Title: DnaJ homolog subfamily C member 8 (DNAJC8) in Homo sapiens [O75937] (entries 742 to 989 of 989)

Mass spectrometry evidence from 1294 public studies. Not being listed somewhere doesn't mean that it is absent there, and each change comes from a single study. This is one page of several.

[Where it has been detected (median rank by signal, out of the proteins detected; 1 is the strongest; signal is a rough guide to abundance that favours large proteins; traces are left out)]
• blastocyst; no. 3300 of 5800 (1 study)
• brain; no. 3100 of 5100 (3 studies, 2800 to 3500)
• thoracic aorta; no. 3800 of 6800 (1 study)
• organotypic epidermis; no. 3900 of 6700 (1 study)
• CA1 region of hippocampus; no. 3700 of 5300 (1 study)
• temporal cortex; no. 3700 of 5300 (1 study)
• placenta barrier model; no. 4500 of 7000 (1 study)
• D283 Med cells; no. 6100 of 9600 (1 study)

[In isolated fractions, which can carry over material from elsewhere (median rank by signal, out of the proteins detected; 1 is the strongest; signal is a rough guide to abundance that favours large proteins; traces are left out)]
• SU-DHL-5 cells, chromatin; no. 220 of 3400 (1 study)
• HEK293 cells, nucleoplasm; no. 250 of 3700 (2 studies, 160 to 330)
• WI-26 fibroblasts, culture medium; no. 190 of 2000 (1 study)
• retina, RIPA buffer extract; no. 300 of 4600 (1 study)
• PC-3 cells, membranes; no. 310 of 4600 (1 study)
• U2OS cells, nucleus; no. 280 of 3100 (1 study)
• MDS-L cells, nucleus; no. 250 of 2400 (1 study)
• HL-60 cells, nucleus; no. 230 of 1900 (1 study)
• HEK293T cells, microsomes; no. 430 of 6400 (1 study)
• HEK293T cells, REEP5-positive ER membrane vesicles; no. 330 of 3700 (1 study)
• PANC-1 cells, culture medium; no. 320 of 2000 (2 studies, 310 to 340)
• BEAS-2B cells, nucleus; no. 430 of 3600 (1 study)
• HEK293 cells, culture medium; no. 380 of 2500 (1 study)
• HEK293 cells, nucleus; no. 270 of 1200 (1 study)
• colorectal cancer organoids, culture medium; no. 470 of 3700 (1 study)
• retina, lysis buffer extract; no. 520 of 4400 (1 study)
• colorectal cancer cell lines, culture medium; no. 510 of 4100 (1 study)
• lung cancer cell lines, culture medium; no. 510 of 4100 (1 study)
• HS-5 cells, culture medium; no. 360 of 1900 (1 study)
• HEK293F cells, nucleus; no. 590 of 5100 (1 study)
• brain microvascular endothelial cells, culture medium; no. 340 of 1700 (1 study)
• naive pluripotent stem cells, chromatin; no. 630 of 5600 (1 study)
• K562 cells, NP-40-soluble fraction; no. 630 of 5400 (1 study)
• Jurkat cells, nucleus; no. 380 of 1900 (1 study)
• BLaER1 cells, chromatin; no. 610 of 4800 (1 study)
• 3D bone model, culture medium; no. 440 of 2300 (1 study)
• aorta, heparin cation exchange peak; no. 400 of 1900 (1 study)
• KBM-7 cells, chromatin; no. 540 of 3200 (1 study)
• HEK293F cells, cytoplasm; no. 730 of 5700 (1 study)
• pancreatic cancer cell lines, culture medium; no. 630 of 4100 (1 study)
• pancreatic ductal adenocarcinoma cells, secretome; no. 550 of 3100 (1 study)
• pancreatic cancer stem cells, culture medium; no. 380 of 1400 (1 study)
• MDA-MB-231 cells, nucleus; no. 700 of 4600 (1 study)
• HEK293 cells, Sarkosyl-soluble fraction; no. 600 of 3300 (1 study)
• MCF7 cells, extracellular vesicles; no. 540 of 2600 (1 study)
• KU812 cells, RNA-binding proteome; no. 390 of 1400 (1 study)
• fibroblasts, nucleus; no. 850 of 6600 (1 study)
• MIA PaCa-2 cells, culture medium; no. 530 of 2500 (3 studies, 140 to 660)
• HCT116 cells, culture medium; no. 520 of 2500 (1 study)
• MDA-MB-231 cells, cytosol; no. 700 of 4200 (1 study)
• pancreatic cancer cells, culture medium; no. 390 of 1300 (1 study)
• fibroblasts, nucleus (Homo sapiens with Murine respirovirus); no. 890 of 6600 (1 study)
• HD-MB03 cells, nucleus; no. 510 of 2200 (1 study)
• KM12L4a cells, culture medium; no. 570 of 2700 (1 study)
• ASC52telo cells, extracellular vesicles; no. 700 of 3700 (1 study)
• Man-13 embryonic stem cells, culture medium; no. 560 of 2300 (1 study)
• HAP1 cells, nucleus; no. 590 of 2400 (1 study)
• glioblastoma cells, culture medium; no. 580 of 2300 (2 studies, 560 to 600)
• iPSC-derived astrocytes, culture medium; no. 680 of 3100 (1 study)
• fetal cortex cerebroids, cellular CHAPS-soluble fraction; no. 640 of 2700 (1 study)
• RKO cells, culture medium; no. 580 of 2200 (1 study)
• U2OS cells, mitochondria-enriched membranes; no. 780 of 3900 (1 study)
• LS1034 cells, culture medium; no. 950 of 5700 (1 study)
• brain microvascular endothelial cells, extracellular vesicles; no. 680 of 2900 (1 study)
• SW480 cells, culture medium; no. 910 of 5100 (1 study)
• HEK293 cells, soluble fraction; no. 890 of 4300 (1 study)
• NCCIT cells, membranes; no. 800 of 3400 (1 study)
• cancer-associated fibroblasts, culture medium; no. 890 of 4100 (1 study)
• KG-1a cells, SMA-resistant membranes; no. 730 of 2700 (1 study)
• MEG-01 cells, secretome; no. 690 of 2300 (1 study)
• dental pulp stem cells, culture medium; no. 690 of 2300 (1 study)
• pancreatic cancer cell lines, nucleus; no. 770 of 2800 (1 study)
• BxPC-3 cells, culture medium; no. 730 of 2600 (1 study)
• kidney organoids, cellular fraction; no. 940 of 4100 (1 study)
• HBEC34-KT cells, culture medium; no. 1000 of 5000 (1 study)
• IMR-90 cells, soluble fraction; no. 1200 of 7100 (1 study)
• HCT116 cells, nucleus; no. 770 of 2700 (1 study)
• BEAS-2B cells, cytoplasm; no. 960 of 3800 (1 study)
• U2OS cells, mitochondrial membranes; no. 930 of 3600 (1 study)
• Huh7 cells, nucleus; no. 1000 of 4200 (1 study)
• pancreatic cancer cell lines, cell surface; no. 950 of 3600 (1 study)
• kidney organoids, extracellular matrix; no. 990 of 3500 (1 study)
• HEK293 cells, cytosol; no. 1000 of 3500 (1 study)
• foreskin fibroblasts, cytoplasm; no. 1500 of 5900 (1 study)
• iPSC-derived cardiac fibroblast matrix, decellularized extracellular matrix; no. 1500 of 5700 (1 study)
• glioblastoma cells, mitochondria-associated membranes; no. 2100 of 7500 (1 study)
• engineered vascular tissue, soluble extract; no. 2400 of 8100 (1 study)

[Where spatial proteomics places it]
• nucleus; U2OS cells, NCI-H1568 cells, NCI-H1975 cells, NCI-H2009 cells, NCI-H727 cells, Flp-In 293 cells, THP-1 cells, iNeurons, CFBE41o- cells

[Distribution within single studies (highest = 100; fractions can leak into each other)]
• haematopoietic and lymphoid cancer cell lines 100, prostate cancer cell lines 54, autonomic ganglia cancer cell lines 52, lung cancer cell lines 47, down to thyroid cancer cells 29
• HCC1569 cells 100, BT-549 cells 92, HCC70 cells 86, MCF7 cells 76, down to SK-BR-3 cells 55
• liver sinusoidal endothelial cells 100, Kupffer cells 55, hepatic stellate cells 48, hepatocytes 15
• embryoid bodies 100, induced pluripotent stem cells 69, foreskin fibroblasts 52
• PL-21 cells 100, HEL92.1.7 cells 96, UT-7 cells 94, Mono-Mac-6 cells 86, down to ML-2 cells 32
• SU.86.86 cells 100, KYSE-270 cells 97, TT cells 62, COR-L24 cells 39
• 2102Ep cells 100, embryonic stem cells 88, foreskin fibroblasts 41
• HEK293T cells 100, SK-N-AS cells 61, Jurkat cells 58, CAL-33 cells 48
• stromal vascular fraction 100, white adipose tissue 40, adipocytes 20
• HEK293T cells 100, U2OS cells 56, HCT116 cells 56, RPE1 cells 47
• SNU-387 cells 100, HuH-6 cells 99, HLE cells 94, Hep3B cells 91, down to HuH-1 cells 50
• MIA PaCa-2 cells 100, PANC-1 cells 94, SW1990 cells 59, HPAC cells 38, down to Panc 10.05 cells 12
• Jurkat cells 100, K562 cells 82, LNCaP cells 78, RKO cells 77, down to A549 cells 20
• NCI-H23 cells culture medium 100, NCI-H1975 cells culture medium 60, NCI-H1437 cells culture medium 38
• GIN8 cells membranes 100, GIN28 cells membranes 83, GIN31 cells membranes 67, astrocytes membranes 39
• PANC-1 cells 100, PANC-1 and stellate cell co-culture 92, pancreatic stellate cells 35
• KURAMOCHI cells 100, IGROV1 cells 93, JHOC-5 cells 81, A2780 cells 78, down to NIH:OVCAR-3 cells 30
• fractions of HEK293T cells: REEP5-positive ER membrane vesicles 100, microsomes 67, whole 56
• fractions of HEK293T cells: whole 100, microsomes 90, SEC61b-positive ER membrane vesicles 43
• fractions of MDA-MB-231 cells: large extracellular vesicles 100, blebbisomes 42, small extracellular vesicles 26, motile vesicles 26

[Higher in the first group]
• SARS-CoV-2 infection vs mock [primary human brain astrocytes cultured from healthy cortical tissue]: 1.4× (n=3)
• HIV-1 and SARS-CoV-2 co-infection vs mock [primary human brain astrocytes cultured from healthy cortical tissue]: 1.6× (n=3)
• SARS-CoV-2 infection (24 h) vs mock [human Calu-3 cells]: 1.6× (n=3)
• day 43 vs day 0 of differentiation [human cerebral organoids derived from stem cells]: 1.3× (n=4)
• embryoid bodies vs iPSCs [embryoid bodies differentiated from human hi12 iPSCs vs human hi12 induced pluripotent stem cells]: 1.4× (n=3)
• HNF4A DNA-binding domain deletion vs wild type, at day 16 [immature hepatocytes (day 16 of differentiation) derived from human embryonic stem cells]: 1.6× (n=4)
• iPSC 201B7 vs parental dermal fibroblasts [human induced pluripotent stem cells 201B7 vs human dermal fibroblasts HDF1388 in culture]: 1.9× (n=3)
• aneurysm tissue without thrombus vs control aorta [infrarenal abdominal aorta tissue from human adults]: 1.8× (n=5)
• JC polyomavirus infection (day 14) vs mock infection [small extracellular vesicles from the supernatant of human iPSC-derived astrocytes]: 2.6× (n=4)
• JC polyomavirus infection (day 21) vs mock infection [small extracellular vesicles from the supernatant of human iPSC-derived astrocytes]: 3× (n=4)
• JC polyomavirus infection (day 28) vs mock infection [small extracellular vesicles from the supernatant of human iPSC-derived astrocytes]: 3.1× (n=4)
• day 4 of differentiation vs day 0 iPSCs [human Ff-I01 iPSCs differentiated into hepatocyte-like cells in 2D culture]: 1.5× (n=2)
• hepatocellular carcinoma tumor vs adjacent non-tumor tissue [liver tissue from patients with hepatocellular carcinoma]: 1.8× (n=124)
• pancreatoblastoma vs normal [formalin-fixed paraffin-embedded pancreas tissue from people]: 1.6× (n=9)
• 5 uM brequinar (7 days) vs DMSO [human PaTu-8902 pancreatic cancer cells]: 1.7× (n=3)
• SW620 vs SW480 cells [human SW620 colorectal adenocarcinoma cells vs human SW480 colorectal adenocarcinoma cells]: 1.3× (n=3)
• TNF plus cycloheximide (24 h) vs before treatment [culture supernatant of human THP-1 cells]: 1.8× (n=4)
• fibroid vs myometrium [uterine fibroid tissue from women undergoing surgery vs uterine myometrium tissue from women undergoing surgery for uterine fibroids]: 1.4× (n=39)

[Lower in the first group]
• EBV infection (4 days) vs uninfected [primary B cells isolated from human peripheral blood and cultured]: 1.7× (n=3)
• EBV infection (7 days) vs uninfected [primary B cells isolated from human peripheral blood and cultured]: 1.6× (n=3)
• EBV infection (14 days) vs uninfected [primary B cells isolated from human peripheral blood and cultured]: 1.6× (n=3)
• EBV infection (28 days) vs uninfected [primary B cells isolated from human peripheral blood and cultured]: 1.7× (n=3)
• adipogenic differentiation (14 days) vs undifferentiated [human bone marrow-derived mesenchymal stromal cells expanded in culture]: 2.4× (n=5)
• neurons vs neural progenitor cells [cortical neurons differentiated from human induced pluripotent stem cells vs neural progenitor cells differentiated from human induced pluripotent stem cells]: 1.7× (n=6)
• cortical organoids (IDMA medium) vs undifferentiated iPSCs [10-week cortical organoids differentiated from human induced pluripotent stem cells vs human induced pluripotent stem cells (UCLiOO017-A-1 line)]: 1.9× (n=3)
• cortical organoids (BrainPhys medium) vs undifferentiated iPSCs [10-week cortical organoids differentiated from human induced pluripotent stem cells vs human induced pluripotent stem cells (UCLiOO017-A-1 line)]: 5.7× (n=3)
• 90 days of differentiation vs undifferentiated stem cells [human neocortex-derived neuroepithelial stem cell cultures]: 1.8× (n=3)
• V8 protease (24 h) vs vehicle control [culture medium of human HaCaT keratinocytes]: 3.7× (n=5)
• NUP58 hypomorphic mutant clones vs empty vector control, both early passage [human HAP1 cells]: 1.3× (n=3)
• day 12 of hepatogenic differentiation vs day 0 undifferentiated [human induced pluripotent stem cells undergoing hepatogenic differentiation]: 1.7× (n=4)
• day 12 of HC3X differentiation vs day 0 undifferentiated [human induced pluripotent stem cells undergoing hepatogenic differentiation]: 1.9× (n=4)
• day 20 of HC3X differentiation vs day 0 undifferentiated [human induced pluripotent stem cells undergoing hepatogenic differentiation]: 2.6× (n=4)
• miR-940 overexpression vs control pre-miR transfection [human HT-1080 fibrosarcoma cells]: 1.5× (n=4)
• ionizing radiation-induced senescence vs proliferating cells [human hTERT RPE-1 retinal pigment epithelial cells]: 2.4× (n=4)
• induced hepatocytes vs iPSCs, both control [induced hepatocytes differentiated from human iPSCs in culture vs human induced pluripotent stem cells]: 1.6× (n=5)
• Ngn2-induced neurons (18 days) vs hiPSCs [human hiPSC-derived Ngn2-induced neurons vs human hiPSCs]: 3.1× (n=2)
• ATG12 knockout vs wild type [day-12 induced neurons derived from human H9 embryonic stem cells]: 1.5× (n=3)
• 9 days of differentiation vs undifferentiated iPSCs [human iPSC-derived NGN2-induced glial-free excitatory neurons (igNeurons) differentiated from iPSCs]: 1.8× (n=3)
• day 40 neurons vs undifferentiated iPSCs [human iPSC-derived NGN2-induced glial-free excitatory neurons (igNeurons) differentiated from iPSCs]: 3.9× (n=3)
• day 7 of neuronal induction vs undifferentiated iPSCs [human iPSC-derived cells carrying doxycycline-inducible NGN2, cultured feeder-free]: 1.5× (n=3)
• day 14 of neuronal induction vs undifferentiated iPSCs [human iPSC-derived cells carrying doxycycline-inducible NGN2, cultured feeder-free]: 1.9× (n=3)
• pro-fibrotic conditions (no bFGF, higher seeding density) vs control (bFGF) [decellularized extracellular matrix deposited by iPSC-derived cardiac fibroblasts]: 2.1× (n=3)
• day 60 vs day 5 of maturation, wild type [human iPSC-derived cardiomyocytes]: 2.9× (n=3)
• day 60 vs day 5 of maturation, cTnC D65A mutant [human iPSC-derived cardiomyocytes]: 2.7× (n=3)
• day 7 of neuronal differentiation vs undifferentiated iPSCs [human KOLF2.1J iPSCs differentiated into neurons in culture]: 2.3× (n=5)
• day 10 of neuronal differentiation vs undifferentiated iPSCs [human KOLF2.1J iPSCs differentiated into neurons in culture]: 1.9× (n=5)
• day 14 of neuronal differentiation vs undifferentiated iPSCs [human KOLF2.1J iPSCs differentiated into neurons in culture]: 2.9× (n=5)
• day 21 of neuronal differentiation vs undifferentiated iPSCs [human KOLF2.1J iPSCs differentiated into neurons in culture]: 3.3× (n=5)
• day 28 of neuronal differentiation vs undifferentiated iPSCs [human KOLF2.1J iPSCs differentiated into neurons in culture]: 2.4× (n=5)
• day 5 vs day 0 of doxycycline-induced NGN3 differentiation [human NGN3-inducible iPSC-derived neurons (NGN3m line) differentiated in culture]: 2.2× (n=3)
• day 5 vs day 3 of doxycycline-induced NGN3 differentiation [human NGN3-inducible iPSC-derived neurons (NGN3m line) differentiated in culture]: 2.6× (n=3)
• HSV-1 (MOI 1, 5 days) vs mock infection [human iPSC-derived (KOLF2.1J) neurons differentiated for 21 days]: 2.2× (n=3)
• day 13 of differentiation vs day 0 iPSCs [human Ff-I01 iPSCs differentiated into hepatocyte-like cells in 2D culture]: 1.6× (n=3)
• day 17 of differentiation vs day 0 iPSCs [human Ff-I01 iPSCs differentiated into hepatocyte-like cells in 2D culture]: 3.4× (n=2)
• day 21 of differentiation vs day 0 iPSCs [human Ff-I01 iPSCs differentiated into hepatocyte-like cells in 2D culture]: 2.3× (n=3)
• chronic BRAF-inhibitor resistant vs parental, both DMSO-treated [human K029A melanoma cells]: 2× (n=3)
• ATP6V1E1 knockdown vs non-targeting control [lysosomes isolated by Lyso-IP from human K562 CRISPRi cells (total lysosomal extract)]: 2.6× (n=3)
• imatinib-resistant ImR vs parental K562, both drug-free [human K562 chronic myeloid leukemia cells and their imatinib-resistant derivative ImR]: 2.1× (n=4)
• differentiation day 4 (96 h) vs proliferating myoblasts (day -1) [immortalized human KM155C25 skeletal muscle satellite cells]: 1.4× (n=3)
• M1 macrophages vs monocytes [monocyte-derived myeloid cells from healthy human blood donors vs monocytes from healthy human blood donors]: 2.2× (n=3)
• M2 macrophages vs monocytes [monocyte-derived myeloid cells from healthy human blood donors vs monocytes from healthy human blood donors]: 2.4× (n=3)
• palbociclib (7 days) vs DMSO, in serum-containing medium [human MDA-MB-231 breast cancer cells]: 2.2× (n=2)
• palbociclib (7 days) vs DMSO, serum-free medium for the last 24 h [human MDA-MB-231 breast cancer cells]: 1.9× (n=3)
• COX4I1 sgRNA vs control sgRNA [mitochondria isolated from human MOLM-13 Cas9-expressing leukemia cells]: 1.3× (n=3)
• M1 polarization (LPS + IFN-gamma) vs M2 polarization (IL-4 + IL-13) [in vitro polarized macrophages derived from blood monocytes of healthy donors]: 1.5× (n=3)
• differentiation time point 10 vs time point 1 [human iPSC-derived patterned motor neurons]: 2.2× (n=2)
• day 10 vs day 1 of differentiation, without IGF1 [primary human myotubes differentiated in culture from skeletal muscle myoblasts in serum-free medium]: 1.6× (n=4)
• day 10 vs day 1 of differentiation, with IGF1 [primary human myotubes differentiated in culture from skeletal muscle myoblasts in serum-free medium]: 1.9× (n=4)
• BCL2 inhibitor (72 h) vs DMSO [human high-grade serous ovarian cancer cells]: 1.5× (n=3)
• day 59 duct-like organoids vs day 13 pancreatic progenitors [pancreatic cells differentiated in vitro from human embryonic stem cell line HUES8]: 1.6× (n=3)
• day 8 vs day 0 of neuronal induction, 2D culture [human ReNcell neural stem cells differentiated into neurons]: 1.4× (n=2)
• day 18 vs day 0 of neuronal induction, 2D culture [human ReNcell neural stem cells differentiated into neurons]: 1.7× (n=2)
• day 3 vs day 0 of neuronal induction, 3D culture [human ReNcell neural stem cells differentiated into neurons]: 1.4× (n=2)
• day 8 vs day 0 of neuronal induction, 3D culture [human ReNcell neural stem cells differentiated into neurons]: 1.6× (n=2)
• day 18 vs day 0 of neuronal induction, 3D culture [human ReNcell neural stem cells differentiated into neurons]: 2.3× (n=2)
• palbociclib 6 days vs 2 days [human RPE1 cells arrested in G1 with palbociclib]: 1.3× (n=3)
• 2 days after wounding vs 1 day after wounding [full-thickness skin biopsies from leg wounds of healthy older adults]: 1.4× (n=14)
• 7 days after wounding vs 1 day after wounding [full-thickness skin biopsies from leg wounds of healthy older adults]: 1.4× (n=14)
• oxaliplatin vs untreated, both with OGT knockdown [human SW620 colorectal cancer cells]: 2.1× (n=3)
• chronic vs acute stimulation at day 8 [in vitro stimulated primary human T cells]: 2.4× (n=3)
• GRASP55 knockout vs wild type [secreted proteins in culture medium of human WI-26 fibroblasts]: 1.5× (n=4)
• aging vs control [human WI-38 fibroblast cells]: 2.6×

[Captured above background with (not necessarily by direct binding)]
• FLAG-AK2 pull-down vs empty vector pull-down, both SDA crosslinked in cells [anti-FLAG pull-downs from human 293 cells transfected with FLAG-AK2 vs anti-FLAG pull-downs from human 293 cells transfected with empty vector]: 2.3× (n=3)
• ARNTL pull-down vs IgG, enzalutamide-resistant 42D cells [RIME pull-downs from human 42D enzalutamide-resistant prostate cancer cells]: 3.1× (n=4)
• BioID2-CRBN pull-down vs control [streptavidin pull-downs of biotinylated proteins from cultured human epithelial cells expressing BioID2 constructs]: 2.3× (n=5)
• DHX15 pull-down vs control IgG [immunoprecipitates from cultured human cells carrying a control Renilla sgRNA]: 8.6× (n=3)
• XIST RNA FISH+ labeling vs control [streptavidin pull-downs of biotinylated proteins from fixed human cultured cells]: quantified only in XIST FISH+ (n=3)
• BirA*-ARGLU1 pull-down vs BirA* alone, both vehicle-treated [BioID streptavidin pull-downs of BirA*-ARGLU1 from human Flp-In T-REx 293 cells vs streptavidin pull-downs of BirA* control from human Flp-In T-REx 293 cells]: quantified only in ARGLU1 vehicle (n=2)
• BirA*-METTL3 (N-terminal) pull-down vs BirA* alone [streptavidin BioID pull-downs from human HEK293 T-REx Flp-In cells]: 2× (n=4)
• anti-FLAG (FLAG-TCF7L1) pull-down vs IgG control [chromatin immunoprecipitates from doxycycline-induced human H9-TCF7L1 embryonic stem cells]: 6× (n=3)
• RBM42-APEX2 pull-down vs parental control without APEX2, untreated [streptavidin pull-downs of biotinylated nuclear proteins from human HCT116 cells]: quantified only in RBM42-APEX2 untreated (n=3)
• RBM42-APEX2 pull-down vs parental control without APEX2, both etoposide-treated [streptavidin pull-downs of biotinylated nuclear proteins from human HCT116 cells]: quantified only in RBM42-APEX2 etoposide (n=3)
• EdU-biotin nascent DNA pull-down vs no biotin-azide control [nascent DNA iPOND pull-downs from human HCT116 cells]: quantified only in untreated (n=3)
• EYA4-APEX vs cytosolic APEX [APEX proximity-labelling streptavidin pull-downs from human HEK293 cells expressing mu-opioid receptor]: 6.9× (n=3)
• anti-CCT3 IP vs mock IgG IP, nuclear fraction [pull-downs from the nuclear fraction of DSP-crosslinked human HEK293-F cells]: quantified only in nucleus CCT3 (n=4)
• APEX2-lamin A fusion vs free APEX2 [streptavidin pull-downs of biotinylated proteins from live human HEK293T cells expressing APEX2 constructs]: 2× (n=4)
• VPS72 antibody IP vs GFP antibody IP [native mononucleosome chromatin immunoprecipitates from human HEK293T cells]: quantified only in VPS72 IP (n=2)
• BBS4-GFP pull-down vs GFP alone [anti-GFP pull-downs from human HEK293T cells transfected with GFP constructs]: quantified only in BBS4 bait (n=4)
• probe BG135 pull-down vs control beads [streptavidin bead pull-downs from lysate of human INA-6 myeloma cells]: 12× (n=3)
• MYB ChIP vs IgG ChIP, both DMSO-treated [ChIP pull-downs of crosslinked chromatin from human Jurkat cells]: 2.8× (n=4)
• ARNTL pull-down vs IgG, cells in FBS [RIME pull-downs from human LNCaP prostate cancer cells]: 2.2× (n=4)
• ARNTL pull-down vs IgG, cells treated with enzalutamide for 48 h [RIME pull-downs from human LNCaP prostate cancer cells]: 2.2× (n=4)
• ERα-Flag BAR without doxycycline vs with doxycycline (ERα-Flag silenced) [anti-Flag BAR pull-downs from human MCF7-Tet-Off cells with inducible ERα-Flag]: 16× (n=3)
• ERα BAR vs no-primary-antibody control [BAR pull-downs from human MCF7 cells]: 3.5× (n=3)
• TRIM24 pull-down vs IgG [RIME pull-downs from human MCF-7 cells]: quantified only in MCF-7 TRIM24 (n=4)
• anti-ER pull-down vs rabbit IgG, both DMSO-treated [RIME pull-downs from human MCF7 cells]: quantified only in ER DMSO (n=4)
• CDK11 pull-down vs rabbit IgG, DMSO-treated cells [pull-downs from nuclear and chromatin lysates of human THP-1 cells]: quantified only in CDK11 DMSO (n=3)
• CDK11 pull-down vs rabbit IgG, OTS964-treated cells [pull-downs from nuclear and chromatin lysates of human THP-1 cells]: quantified only in CDK11 OTS964 (n=3)
• EdU-labelled nascent chromatin capture vs no-EdU control [EdU-labelled nascent chromatin captured by iPOC from human U2OS cells]: 2.6× (n=6)
• TurboID-Δ133p53α pull-down vs TurboID alone [streptavidin pull-downs from human U2OS Flp-In T-REx cells expressing TurboID fusions, induced with tetracycline for 24 h]: quantified only in Δ133p53α (n=3)
• TurboID-Δ40p53α pull-down vs TurboID alone [streptavidin pull-downs from human U2OS Flp-In T-REx cells expressing TurboID fusions, induced with tetracycline for 24 h]: quantified only in Δ40p53α (n=3)

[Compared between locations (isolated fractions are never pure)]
• embryonal carcinoma cells vs foreskin fibroblasts [Homo sapiens]: 2.6× higher (n=3)
• primary adipocytes vs stromal vascular fraction [Homo sapiens]: 4.5× lower (n=7)
• heparin cation exchange peak vs protein extract [guanidine-HCl extracts of thoracic aortic aneurysm tissue from patients]: 17× higher (n=4)
• CAF secretome vs colorectal cancer cell secretome [Homo sapiens culture medium]: 1.5× lower (n=9)
• nucleus vs cytosol, resting cells [Homo sapiens CD4+ T cells]: 2.1× lower (n=3)
• embryonic stem cells vs foreskin fibroblasts [Homo sapiens]: 2.2× higher (n=3)
• fibroblastic foci vs IPF alveoli [laser-capture microdissected formalin-fixed lung tissue from humans]: 3.2× higher (n=12)
• foreskin fibroblasts vs H9 embryonic stem cells [Homo sapiens]: 1.3× lower (n=3)
• foreskin fibroblasts vs HS980 embryonic stem cells [Homo sapiens]: 1.3× lower (n=3)
• nuclear vs cytoplasmic fraction, mock-infected [Homo sapiens foreskin fibroblasts]: 3.1× lower (n=3)
• hepatic stellate cells vs hepatocytes [Homo sapiens]: 3× higher (n=3)
• Huh-7 Lunet hepatoma cells vs HEK293 cells [Homo sapiens]: 1.7× lower (n=4)
• hiPS cells vs HEK293 cells, both carrying inducible KRAB-dCas9 [Homo sapiens]: 2× lower (n=3)
• neurites vs somata, wild-type ZNF804A [Homo sapiens iPSC-derived cortical neurons]: 1.8× lower (n=5)
• KURAMOCHI vs OVSAHO cells [Homo sapiens]: 1.7× higher (n=6)
• KURAMOCHI vs NIHOVCAR3 cells [Homo sapiens]: 3.1× higher (n=6)
• KURAMOCHI vs CAOV3 cells [Homo sapiens]: 1.6× higher (n=6)
• CD44-negative GLAST-negative oligodendrocyte-like cells vs CD44-positive GLAST-positive astrocyte-like cells [sorted cells of the IDH1-mutant astrocytoma-derived line LGG275 after growth factor withdrawal]: 1.6× higher (n=3)
• liver sinusoidal endothelial cells vs hepatocytes [Homo sapiens]: 6.5× higher (n=3)
• nucleus vs cytosol [human neural stem cells]: 1.7× higher (n=4)
• small membrane-bound remnants vs cell lysate [human SW620 colorectal cancer cells]: quantified only in SW620 lysate (n=3)
• whole adipose tissue vs stromal vascular fraction [Homo sapiens]: 2.4× lower (n=7)

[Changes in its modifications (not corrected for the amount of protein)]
• S215 phosphorylation (O75937): DYRK1B-SFB overexpression (doxycycline, 36 h) vs DYRK1B control line [human RPE1 epithelial cells]: 1.6× higher (n=2)
• S35 phosphorylation (O75937): activation for 15 min vs unstimulated [human Jurkat T cells]: 8.2× higher (n=3)
• S35 phosphorylation (O75937): vvDD-IL2 vaccinia virus infection vs mock [human PANC-1 pancreatic carcinoma cells]: 2.4× higher (n=4)
• S35 phosphorylation (O75937): USP7 inhibitor (2 h) vs untreated [human retinal pigment epithelial cells]: 1.9× lower (n=3)
• S35 phosphorylation (O75937): USP7 inhibitor (4 h) vs untreated [human retinal pigment epithelial cells]: 2× lower (n=2)
• S35 phosphorylation (O75937): DYRK1B-SFB overexpression (doxycycline, 36 h) vs DYRK1B control line [human RPE1 epithelial cells]: 1.5× higher (n=2)
• S35 phosphorylation (O75937): DYRK1A(WT)-SFB overexpression vs parental [human RPE-1 retinal pigment epithelial cells]: 1.5× lower (n=4)
• S35 phosphorylation (O75937): SCF (30 min) vs untreated [human skin-derived mast cells cultured from skin]: 1.6× higher (n=3)
• S35 phosphorylation (O75937): SCF (30 min) vs untreated [human skin-derived mast cells cultured from foreskin tissue]: 1.6× higher (n=3)